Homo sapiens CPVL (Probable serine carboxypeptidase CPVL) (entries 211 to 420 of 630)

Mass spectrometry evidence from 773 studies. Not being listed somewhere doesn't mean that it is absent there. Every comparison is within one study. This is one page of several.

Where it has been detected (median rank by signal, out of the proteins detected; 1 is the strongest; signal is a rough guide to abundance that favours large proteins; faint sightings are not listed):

• SU-DIPGXIII cells  no. 1400 of 2600 (1 study)
• HEK293T cells  no. 2000 of 5600 (38 studies, middle half 1500 to 2400)
• exocrine pancreas parenchyma  no. 2000 of 5900 (1 study)
• KM12SM cells  no. 2200 of 6700 (1 study)
• primary hepatocytes  no. 2000 of 5400 (2 studies, 1800 to 2100)
• Huh7 cells  no. 2300 of 7500 (8 studies, middle half 2200 to 2900)
• MCF10A cells  no. 2100 of 6400 (6 studies, 590 to 5100)
• terminal ileum  no. 1000 of 1500 (1 study)
• 293T cells (Homo sapiens with Severe acute respiratory syndrome coronavirus 2)  no. 2300 of 7600 (1 study)
• placenta  no. 1400 of 2500 (1 study)
• proximal colon  no. 1100 of 1600 (1 study)
• 293T cells  no. 2000 of 5400 (2 studies, 1700 to 2300)
• Huh7 cells (Homo sapiens with Severe acute respiratory syndrome coronavirus 2)  no. 2100 of 5900 (2 studies, 1900 to 2300)
• H9 embryonic stem cells  no. 1900 of 4600 (1 study)
• seminal vesicle  no. 1200 of 1800 (1 study)
• pluripotent stem cells  no. 2100 of 5600 (1 study)
• SUP-T1 cells  no. 1500 of 3100 (1 study)
• testis  no. 2100 of 5700 (1 study)
• Expi293F cells  no. 1600 of 3400 (1 study)
• low-grade serous ovarian carcinoma cell lines  no. 2100 of 5500 (1 study)
• breast  no. 2300 of 6600 (2 studies, 1800 to 2700)
• Huh7 cells (Homo sapiens with MERS coronavirus)  no. 2300 of 6900 (1 study)
• pancreatic stellate cells  no. 1900 of 4200 (1 study)
• iPSC-derived cardiac cells  no. 2400 of 6800 (1 study)
• kidney organoids  no. 1700 of 3500 (1 study)
• glioblastoma primary cells  no. 1600 of 3200 (1 study)
• MOLT-4 cells  no. 2200 of 5600 (2 studies, 1900 to 2400)
• PSN1 cells  no. 2700 of 8900 (1 study)
• Huh7 xenograft tumor (Homo sapiens with Mus musculus)  no. 1900 of 4400 (1 study)
• HPB-ALL cells  no. 1700 of 3200 (1 study)
• stratum corneum  no. 1800 of 3500 (1 study)
• Ishikawa cells  no. 1900 of 3900 (1 study)
• RC-K8 cells  no. 2600 of 7800 (1 study)
• brainstem  no. 1900 of 4000 (1 study)
• U1 cells (Homo sapiens with Human immunodeficiency virus 1)  no. 2400 of 6400 (1 study)
• cortical organoids  no. 2100 of 4800 (3 studies, 2000 to 2200)
• PC-3 cells  no. 2600 of 7200 (4 studies, 1800 to 3800)
• kidney tubular epithelial cells  no. 2900 of 9200 (1 study)
• HCT-15 cells  no. 2300 of 5900 (2 studies)
• gastric cancer cell lines  no. 2600 of 7500 (1 study)
• HCC1937 cells  no. 1900 of 4100 (1 study)
• renal proximal tubular epithelial cells  no. 2700 of 7500 (1 study)
• medulloblastoma tumor  no. 2800 of 8300 (1 study)
• JHOC-5 cells  no. 2500 of 6900 (2 studies, 680 to 4400)
• infrarenal aorta  no. 1500 of 2300 (1 study)
• blastocyst  no. 2400 of 5800 (1 study)
• renal proximal tubular epithelial cells (Homo sapiens with BK polyomavirus)  no. 2700 of 7500 (1 study)
• melanoma tumor  no. 1600 of 2700 (1 study)
• THP-1 cells  no. 2400 of 5900 (13 studies, middle half 1700 to 3000)
• UM-UC-3 cells  no. 2000 of 4100 (2 studies, 1400 to 2700)
• colorectal tumor  no. 2500 of 6100 (3 studies, 1600 to 4200)
• colorectal adenoma  no. 2300 of 5200 (2 studies, 2000 to 2600)
• MDA-MB-468 cells  no. 2600 of 6700 (3 studies, 1000 to 4800)
• pancreatic cancer cell lines  no. 1900 of 3500 (1 study)
• head and neck squamous cell carcinoma tumor  no. 3100 of 9200 (1 study)
• iPSC-derived retinal pigment epithelium  no. 2800 of 7600 (1 study)
• epithelium overlying fibroblastic foci  no. 1700 of 2500 (1 study)
• DLD-1 cells  no. 2500 of 5600 (6 studies, 1200 to 4100)
• tonsil  no. 2000 of 3600 (2 studies, 1100 to 2900)
• germinal vesicle oocytes  no. 2600 of 6000 (1 study)
• EGI-1 cells  no. 2600 of 5800 (1 study)
• hepatocytes  no. 2200 of 4500 (5 studies, 1400 to 2400)
• MOLM-13 cells  no. 2900 of 7600 (2 studies, 2900 to 3000)
• SK-MEL-28 cells  no. 2800 of 7000 (2 studies, 1600 to 4100)
• SK-N-BE(2) cells (Homo sapiens with Human alphaherpesvirus 3)  no. 2500 of 5600 (1 study)
• medulloblastoma  no. 3000 of 7700 (2 studies, 2800 to 3200)
• U937 cells  no. 2500 of 5400 (6 studies, 1300 to 3400)
• MDA-MB-231-LM2 cells  no. 2600 of 5600 (1 study)
• iPSC-derived neural cells  no. 3100 of 8300 (1 study)
• high-grade glioma  no. 2000 of 3500 (2 studies, 1300 to 2700)
• THP-1 macrophages (Homo sapiens with Vaccinia virus)  no. 3000 of 7200 (1 study)
• anus  no. 1800 of 2600 (1 study)
• A549-ACE2 cells  no. 2500 of 5100 (1 study)
• HCCLM3 cells  no. 2700 of 5800 (1 study)
• A549-ACE2 cells (Homo sapiens with Severe acute respiratory syndrome coronavirus 2)  no. 2600 of 5200 (1 study)
• pancreatic neuroendocrine neoplasm  no. 3000 of 7000 (1 study)
• cerebral cortex  no. 2700 of 5500 (1 study)
• JeKo-1 cells  no. 2700 of 5500 (1 study)
• Caco-2 cells (Homo sapiens with Severe acute respiratory syndrome coronavirus 2)  no. 2600 of 5100 (4 studies, 2000 to 3400)
• 2-cell embryo  no. 2900 of 6100 (1 study)
• 451Lu cells  no. 2300 of 4000 (1 study)
• naive pluripotent stem cells  no. 2400 of 4300 (1 study)
• brain  no. 2800 of 5700 (2 studies)
• neuroblastoma cells  no. 2300 of 3800 (1 study)
• OPM-2 cells  no. 3400 of 8100 (1 study)
• SKM-1 cells  no. 2900 of 6000 (1 study)
• P12-ICHIKAWA cells  no. 2200 of 3300 (1 study)
• BT-549 cells  no. 2600 of 4800 (1 study)
• SCC13 cells  no. 2500 of 4400 (1 study)
• LP-1 cells  no. 3400 of 8100 (1 study)
• 143B cells  no. 2500 of 4500 (1 study)
• midbrain organoids  no. 3000 of 6300 (1 study)
• iPSC-derived neuronal cells  no. 3300 of 7600 (1 study)
• HEK293T cells (Homo sapiens with Severe acute respiratory syndrome coronavirus 2)  no. 2800 of 5200 (1 study)
• iPSC-derived endothelial cells  no. 3200 of 6700 (1 study)
• synovial membrane  no. 3200 of 7000 (1 study)
• craniopharyngioma  no. 2300 of 3600 (1 study)
• ChiPS4 cells  no. 2400 of 3900 (1 study)
• SK-N-BE(2) cells  no. 3200 of 6600 (2 studies, 2300 to 4000)
• Burkitt lymphoma tumor  no. 2700 of 4900 (1 study)
• SaOS-2 cells  no. 3300 of 7000 (1 study)
• brain organoids (Homo sapiens with Oropouche virus)  no. 2800 of 5200 (1 study)
• PEER cells  no. 2300 of 3400 (1 study)
• differentiated neural progenitor cells  no. 3000 of 5900 (1 study)
• colon goblet cells  no. 3200 of 6800 (1 study)
• pluripotent stem cell-derived neurons  no. 2500 of 4100 (1 study)
• endometrium  no. 2500 of 4000 (1 study)
• BE(2)-C cells  no. 2900 of 5400 (2 studies, 1800 to 4100)
• DAOY cells  no. 3100 of 5900 (2 studies, 2600 to 3500)
• temporal artery  no. 2600 of 4200 (1 study)
• cultured breast cell line  no. 3300 of 6900 (1 study)
• Hep3B2.1-7 cells  no. 3300 of 6600 (1 study)
• proximal tubular epithelial cells  no. 3200 of 6400 (1 study)
• colon organoids  no. 2800 of 4800 (2 studies, 1500 to 4200)
• SK-MEL-2 cells  no. 3300 of 6600 (1 study)
• MDA-MB-415 cells  no. 2600 of 4000 (1 study)
• placenta barrier model  no. 3500 of 7000 (1 study)
• jejunal enterocytes  no. 3300 of 6200 (1 study)
• pancreatic islets  no. 3200 of 5800 (2 studies, 2800 to 3600)
• SK-MEL-239 cells  no. 2900 of 4700 (1 study)
• T47D cells  no. 3200 of 5800 (2 studies, 2800 to 3700)
• frontal cortex  no. 3100 of 5500 (2 studies, 2500 to 3800)
• SiHa cells (Homo sapiens with Human papillomavirus type 16)  no. 2700 of 3900 (1 study)
• aortic valve  no. 2600 of 3800 (1 study)
• KGN cells  no. 2800 of 4100 (1 study)
• HT-29 cells  no. 4100 of 9100 (3 studies, 4000 to 4800)
• skeletal muscle  no. 2800 of 4200 (5 studies, 1400 to 3200)
• SW620 cells  no. 4000 of 7900 (1 study)
• MDA-MB-231 cells  no. 3700 of 6700 (10 studies, middle half 2800 to 4600)
• osteosarcoma cells  no. 3800 of 7100 (1 study)
• cultured cancer cells  no. 4200 of 8300 (1 study)
• HCT116 cells  no. 3700 of 6600 (12 studies, middle half 3300 to 4300)
• KM12L4a cells  no. 3500 of 5600 (1 study)
• SH-SY5Y cells  no. 4000 of 7500 (9 studies, middle half 3200 to 4400)
• colorectal cancer organoids  no. 3700 of 6300 (2 studies, 3000 to 4300)
• PEO1 cells  no. 3700 of 6300 (1 study)
• substantia nigra  no. 3400 of 5200 (1 study)
• CD34+ hematopoietic stem/progenitor cells  no. 3900 of 7000 (1 study)
• foreskin fibroblasts  no. 4000 of 7200 (1 study)
• lentoid bodies  no. 4400 of 8700 (1 study)
• BT-474 cells  no. 4000 of 7300 (2 studies, 2500 to 5600)
• PNT1A cells  no. 3500 of 5300 (1 study)
• OVSAHO cells  no. 3400 of 5000 (1 study)
• liver spheroids  no. 3700 of 5900 (1 study)
• SW480 cells  no. 4100 of 7200 (2 studies, 3900 to 4300)
• MM6 cells  no. 3700 of 5900 (1 study)
• liver sinusoidal endothelial cells  no. 4000 of 6800 (1 study)
• blood neutrophils  no. 3500 of 5000 (1 study)
• LM2 cells  no. 4100 of 7100 (1 study)
• SW1990 cells  no. 4100 of 7000 (1 study)
• KM12 cells  no. 4000 of 6700 (1 study)
• SUM159PT cells  no. 3700 of 5500 (1 study)
• Mono-Mac-6 cells  no. 3800 of 6000 (1 study)
• RKO cells  no. 4300 of 7300 (2 studies, 3900 to 4700)
• pleura  no. 3700 of 5500 (1 study)
• DU145 cells  no. 3900 of 6000 (1 study)
• JJN-3 cells  no. 4600 of 8400 (1 study)
• ARPE-19 cells  no. 4100 of 6600 (2 studies, 3400 to 4800)
• NCI-H929 cells  no. 4700 of 8500 (1 study)
• MV4-11 cells  no. 4400 of 7400 (1 study)
• SNU-423 cells  no. 4200 of 6600 (1 study)
• tumor  no. 4100 of 6200 (1 study)
• A549 cells  no. 4200 of 6500 (3 studies, 3200 to 4300)
• SKOV3-IP1 cells  no. 4200 of 6300 (1 study)
• hippocampal graft (Homo sapiens with Mus musculus)  no. 4900 of 7600 (1 study)
• iPSC-derived dopaminergic neurons  no. 5300 of 8800 (1 study)
• COR-L24 cells  no. 5700 of 8500 (1 study)
• Merkel cell carcinoma xenograft tumor (Homo sapiens with Mus musculus)  no. 7300 of 11000 (1 study)

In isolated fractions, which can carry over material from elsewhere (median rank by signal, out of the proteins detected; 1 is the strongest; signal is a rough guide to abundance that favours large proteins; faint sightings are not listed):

• HEK293T cells, lysosomes  no. 8 of 2700 (1 study)
• JEG-3 cells, extracellular vesicles (Homo sapiens with Zika virus)  no. 46 of 1600 (1 study)
• JEG-3 cells, extracellular vesicles  no. 85 of 1600 (1 study)
• MHCC97L cells, culture medium  no. 89 of 1100 (1 study)
• AsPC-1 cells, culture medium  no. 110 of 1300 (1 study)
• MDA-MB-231 cells, culture medium  no. 200 of 2800 (2 studies, 140 to 260)
• HEK293 cells, culture medium  no. 140 of 1300 (1 study)
• iPSC-derived cardiomyocytes, culture medium  no. 160 of 1500 (1 study)
• Caco-2 cells, culture medium  no. 200 of 2100 (2 studies, 120 to 280)
• HEK293F cells, microsomes  no. 300 of 3500 (1 study)
• urine, extracellular vesicles  no. 220 of 1700 (5 studies, 120 to 350)
• Huh7 cells, culture medium  no. 210 of 1400 (1 study)
• cerebrospinal fluid, bead-enriched fraction  no. 240 of 1500 (1 study)
• RKO cells, culture medium  no. 300 of 2200 (1 study)
• HEK293T cells, culture medium  no. 280 of 1600 (1 study)
• SUIT-2 cells, culture medium  no. 330 of 1900 (1 study)
• retinal pigment epithelium, mitochondria-enriched fraction  no. 540 of 4100 (1 study)
• colorectal cancer cell lines, culture medium  no. 550 of 4100 (1 study)
• A549 cells, late endosomes (Homo sapiens with Influenza A virus)  no. 740 of 7200 (1 study)
• cerebrospinal fluid, extracellular vesicles  no. 320 of 1300 (1 study)
• amniotic fluid, extracellular vesicles  no. 610 of 4100 (2 studies, 560 to 650)
• HEK293T cells, mitochondria  no. 520 of 2800 (1 study)
• HEK293F cells, cytoplasm  no. 750 of 5700 (1 study)
• H2228 cells, culture medium  no. 370 of 1300 (1 study)
• NB-EBC1 cells, plasma membrane  no. 720 of 5000 (1 study)
• H1299 cells, nuclear inclusions  no. 600 of 3300 (1 study)
• TOM-1 cells, cell surface  no. 500 of 2300 (1 study)
• NBL-S cells, plasma membrane  no. 740 of 4800 (1 study)
• KM12L4a cells, culture medium  no. 580 of 2700 (1 study)
• HEK293 cells, mitochondria  no. 640 of 3400 (5 studies, 310 to 1300)
• kidney organoids, cellular fraction  no. 740 of 4100 (1 study)
• HEK293 cells, nucleoplasm  no. 740 of 4000 (1 study)
• pancreatic cancer cell lines, culture medium  no. 670 of 2900 (2 studies, 340 to 1000)
• Kelly cells, plasma membrane  no. 710 of 3400 (1 study)
• colorectal cancer organoids, culture medium  no. 760 of 3700 (1 study)
• NGP cells, plasma membrane  no. 950 of 5500 (1 study)
• HAP1 cells, mitochondria  no. 700 of 2700 (1 study)
• MDA-MB-468 cells, culture medium  no. 680 of 2400 (1 study)
• HEK293F cells, nucleus  no. 1100 of 5100 (1 study)
• cancer-associated fibroblasts, culture medium  no. 1100 of 4100 (1 study)
• metastatic melanoma tissue, extracellular vesicles  no. 1500 of 6000 (1 study)
• IMR-5 cells, plasma membrane  no. 1300 of 4500 (1 study)